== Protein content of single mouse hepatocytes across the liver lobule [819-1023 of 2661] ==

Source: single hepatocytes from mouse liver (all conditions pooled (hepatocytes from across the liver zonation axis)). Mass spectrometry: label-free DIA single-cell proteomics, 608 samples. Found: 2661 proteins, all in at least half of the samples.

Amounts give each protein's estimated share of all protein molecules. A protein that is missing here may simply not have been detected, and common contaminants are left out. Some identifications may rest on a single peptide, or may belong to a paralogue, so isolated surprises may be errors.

Pet117 [P0DJF2]: 120 ppm; Serbp1 [Q9CY58]: 120 ppm; Coasy [Q9DBL7]: 120 ppm; Lrpap1 [P55302]: 120 ppm; Fabp2 [P55050]: 120 ppm; Hnrnpm [Q9D0E1]: 120 ppm; Rack1 [P68040]: 120 ppm; Mrpl53 [Q9D1H8]: 120 ppm; Echdc1 [Q9D9V3]: 120 ppm; Hnrnpf [Q9Z2X1]: 120 ppm; Atp6v0d1 [P51863]: 120 ppm; Pgm1 [Q9D0F9]: 120 ppm.
Cyp2d11 [P24457]: 120 ppm; Agpat3 [Q9D517]: 120 ppm; Iars2 [Q8BIJ6]: 120 ppm; Mrps2 [Q924T2]: 120 ppm; Lmnb1 [P14733]: 120 ppm; Adk [P55264]: 120 ppm; Atl3 [Q91YH5]: 120 ppm; Manf [Q9CXI5]: 120 ppm; Acbd5 [Q5XG73]: 120 ppm; Khdrbs1 [Q60749]: 120 ppm; Cltc [Q68FD5]: 120 ppm; Mug2 [P28666]: 120 ppm.
Psmc5 [P62196]: 120 ppm; Bcs1l [Q9CZP5]: 120 ppm; G6pc1 [P35576]: 120 ppm; Gchfr [P99025]: 120 ppm; Mrpl34 [Q99N91]: 120 ppm; Mrpl2 [Q9D773]: 120 ppm; Acaa1a [Q921H8]: 120 ppm; Surf1 [P09925]: 120 ppm; Mrpl24 [Q9CQ06]: 110 ppm; Psmc2 [P46471]: 110 ppm; Creld2 [Q9CYA0]: 110 ppm; Ptgr3 [Q8BGC4]: 110 ppm.
Rac1 [P63001]: 110 ppm; Gpt [Q8QZR5]: 110 ppm; Uqcc3 [Q8K2T4]: 110 ppm; Alyref [O08583]: 110 ppm; Rbbp4 [Q60972]: 110 ppm; Atl2 [Q6PA06]: 110 ppm; Nags [Q8R4H7]: 110 ppm; Rps12 [P63323]: 110 ppm; Ube2n [P61089]: 110 ppm; U2af2 [P26369]: 110 ppm; Kynu [Q9CXF0]: 110 ppm; Cisd2 [Q9CQB5]: 110 ppm.
Slc3a2 [P10852]: 110 ppm; Hsd17b7 [O88736]: 110 ppm; Nolc1 [E9Q5C9]: 110 ppm; Arl6ip5 [Q8R5J9]: 110 ppm; Pon3 [Q62087]: 110 ppm; Hebp1 [Q9R257]: 110 ppm; Acot8 [P58137]: 110 ppm; Abhd14b [Q8VCR7]: 110 ppm; Chp1 [P61022]: 110 ppm; Rtn4ip1 [Q924D0]: 110 ppm; Tmem135 [Q9CYV5]: 110 ppm; Hnrnpul2 [Q00PI9]: 110 ppm.
Eif4a1 [P60843]: 110 ppm; Tmod3 [Q9JHJ0]: 110 ppm; Spryd4 [Q91WK1]: 110 ppm; Lpcat3 [Q91V01]: 110 ppm; Actr2 [P61161]: 110 ppm; Them4 [Q3UUI3]: 110 ppm; Fga [E9PV24]: 110 ppm; Cenpv [Q9CXS4]: 110 ppm; Mthfd1 [Q922D8]: 110 ppm; Sntb1 [Q99L88]: 110 ppm; Hsp90ab1 [P11499]: 110 ppm; Oxa1l [Q8BGA9]: 100 ppm.
Mtch1 [Q791T5]: 100 ppm; Ugp2 [Q91ZJ5]: 100 ppm; Ftcd [Q91XD4]: 100 ppm; Bola1 [Q9D8S9]: 100 ppm; Samm50 [Q8BGH2]: 100 ppm; Serpinc1 [P32261]: 100 ppm; Htatip2 [Q9Z2G9]: 100 ppm; Fam210a [Q8BGY7]: 100 ppm; Uggt1 [Q6P5E4]: 100 ppm; Cmc2 [Q8K199]: 100 ppm; Arl8b [Q9CQW2]: 100 ppm; Gstt3 [Q99L20]: 100 ppm.
C3 [P01027]: 100 ppm; Mtx1 [P47802]: 100 ppm; Mrpl16 [Q99N93]: 99 ppm; Tmem30a [Q8VEK0]: 99 ppm; Mrps33 [Q9D2R8]: 99 ppm; Scd1 [P13516]: 99 ppm; Kng1 [O08677]: 99 ppm; Rap2c [Q8BU31]: 99 ppm; A1cf [Q5YD48]: 99 ppm; F11r [O88792]: 99 ppm; Nudt19 [P11930]: 99 ppm; Fads6 [Q80UG1]: 98 ppm.
Rab5b [P61021]: 97 ppm; Actr3 [Q99JY9]: 97 ppm; Pdk2 [Q9JK42]: 97 ppm; Mrpl22 [Q8BU88]: 97 ppm; Cdipt [Q8VDP6]: 96 ppm; Mecr [Q9DCS3]: 96 ppm; Pbld1 [Q9DCG6]: 96 ppm; Nedd8 [P29595]: 96 ppm; Rab1b [Q9D1G1]: 96 ppm; Nherf1 [P70441]: 96 ppm; Rps7 [P62082]: 95 ppm; Nsdhl [Q9R1J0]: 95 ppm.
Erg28 [Q9ERY9]: 95 ppm; Ctnna1 [P26231]: 95 ppm; Ddx5 [Q61656]: 94 ppm; Erap1 [Q9EQH2]: 94 ppm; Plg [P20918]: 94 ppm; Atp13a1 [Q9EPE9]: 94 ppm; Mmaa [Q8C7H1]: 93 ppm; Msmo1 [Q9CRA4]: 93 ppm; Tm9sf4 [Q8BH24]: 93 ppm; Slc26a1 [P58735]: 93 ppm; Amdhd1 [Q9DBA8]: 93 ppm; Ufl1 [Q8CCJ3]: 93 ppm.
Pbld2 [Q9CXN7]: 93 ppm; Ecsit [Q9QZH6]: 93 ppm; Abcc6 [Q9R1S7]: 93 ppm; Pcyox1 [Q9CQF9]: 92 ppm; Pm20d1 [Q8C165]: 92 ppm; Efhd2 [Q9D8Y0]: 92 ppm; Dnajc11 [Q5U458]: 91 ppm; Mrpl11 [Q9CQF0]: 91 ppm; Rdh16 [O54909]: 91 ppm; Acot12 [Q9DBK0]: 91 ppm; Slco1a5 [Q91YY5]: 91 ppm; Cox19 [Q8K0C8]: 91 ppm.
Arpc5 [Q9CPW4]: 90 ppm; Ptges3 [Q9R0Q7]: 90 ppm; Sec63 [Q8VHE0]: 90 ppm; Nhp2 [Q9CRB2]: 90 ppm; Cyp2a5 [P20852]: 89 ppm; Ap2b1 [Q9DBG3]: 89 ppm; Eef1g [Q9D8N0]: 89 ppm; Snx3 [O70492]: 89 ppm; Snrpc [Q62241]: 89 ppm; Vmp1 [Q99KU0]: 89 ppm; Psmd13 [Q9WVJ2]: 89 ppm; C2cd2 [E9Q3C1]: 89 ppm.
Pitrm1 [Q8K411]: 89 ppm; Mrps21 [P58059]: 89 ppm; Hp1bp3 [Q3TEA8]: 88 ppm; Mrps27 [Q8BK72]: 88 ppm; Rad23b [P54728]: 88 ppm; Nudt12 [Q9DCN1]: 88 ppm; Mrpl40 [Q9Z2Q5]: 88 ppm; Aup1 [P70295]: 87 ppm; Mrpl55 [Q9CZ83]: 87 ppm; Lin7a [Q8JZS0]: 87 ppm; Sdf2l1 [Q9ESP1]: 87 ppm; Mavs [Q8VCF0]: 86 ppm.
Ccdc47 [Q9D024]: 86 ppm; Alcam [Q61490]: 85 ppm; St13 [Q99L47]: 85 ppm; Mrpl49 [Q9CQ40]: 85 ppm; Slc6a12 [P31651]: 85 ppm; Epb41 [P48193]: 85 ppm; Etfrf1 [Q91V16]: 85 ppm; Slc25a11 [Q9CR62]: 84 ppm; Anxa6 [P14824]: 84 ppm; Oxsm [Q9D404]: 84 ppm; Fah [P35505]: 84 ppm; Aldh8a1 [Q8BH00]: 84 ppm.
Tmem214 [Q8BM55]: 84 ppm; Psmb6 [Q60692]: 83 ppm; Asph [Q8BSY0]: 83 ppm; Synj2bp [Q9D6K5]: 83 ppm; Psma5 [Q9Z2U1]: 83 ppm; Eif2s1 [Q6ZWX6]: 83 ppm; Lsr [Q99KG5]: 83 ppm; Gfm2 [Q8R2Q4]: 82 ppm; Ddx17 [Q501J6]: 82 ppm; Hnrnpdl [Q9Z130]: 82 ppm; Rps21 [Q9CQR2]: 82 ppm; Atp6v1f [Q9D1K2]: 82 ppm.
Nsf [P46460]: 82 ppm; Fdps [Q920E5]: 81 ppm; Mrps30 [Q9D0G0]: 81 ppm; Uroc1 [Q8VC12]: 81 ppm; Slc25a25 [A2ASZ8]: 81 ppm; Fgg [Q8VCM7]: 81 ppm; Cmpk1 [Q9DBP5]: 81 ppm; Mrps35 [Q8BJZ4]: 80 ppm; Epn1 [Q80VP1]: 80 ppm; Ndufa11 [Q9D8B4]: 79 ppm; Rab32 [Q9CZE3]: 79 ppm; Lima1 [Q9ERG0]: 79 ppm.
Msrb2 [Q78J03]: 79 ppm; Prdx2 [Q61171]: 79 ppm; Dmac2l [Q9CRA7]: 79 ppm; Psma7 [Q9Z2U0]: 78 ppm; Pkp2 [Q9CQ73]: 78 ppm; Pck1 [Q9Z2V4]: 77 ppm; Ddx3x [Q62167]: 77 ppm; Cyb5r2 [Q3KNK3]: 77 ppm; Tmx2 [Q9D710]: 77 ppm; Mogs [Q80UM7]: 77 ppm; Atp6v1b2 [P62814]: 77 ppm; Slc7a2 [P18581]: 76 ppm.
Gpd2 [Q64521]: 76 ppm.